# KINB1 SNF1-related protein kinase regulatory subunit beta-1, Arabidopsis thaliana

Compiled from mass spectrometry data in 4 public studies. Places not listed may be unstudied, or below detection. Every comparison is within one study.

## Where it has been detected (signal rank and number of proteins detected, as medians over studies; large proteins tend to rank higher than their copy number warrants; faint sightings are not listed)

• whole plant	rank 4400 of 10000 (1 study)

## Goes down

• nitrogen starvation vs control with nitrogen, in atg5 knockout, in Arabidopsis thaliana plants: quantified only in atg5 control (n=4)
• nitrogen starvation vs control with nitrogen, in atg7 knockout, in Arabidopsis thaliana plants: quantified only in atg7 control (n=4)

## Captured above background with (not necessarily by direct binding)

• GFP-FREE1 pull-down vs GFP alone, in anti-GFP pull-downs from Arabidopsis thaliana seedlings: quantified only in GFP-FREE1 (n=3)

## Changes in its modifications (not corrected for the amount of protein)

• S42 phosphorylation (Q84VQ1): phosphate vs phosphate-starved, in Arabidopsis thaliana suspension cell cultures: 2.4× lower (n=4)
• S42 phosphorylation (Q84VQ1): phosphite vs phosphate-starved, in Arabidopsis thaliana suspension cell cultures: 6× lower (n=3)
• S53 phosphorylation (Q84VQ1): phosphate vs phosphate-starved, in Arabidopsis thaliana suspension cell cultures: 2.7× lower (n=4)
• S53 phosphorylation (Q84VQ1): phosphite vs phosphate-starved, in Arabidopsis thaliana suspension cell cultures: 3.3× lower (n=3)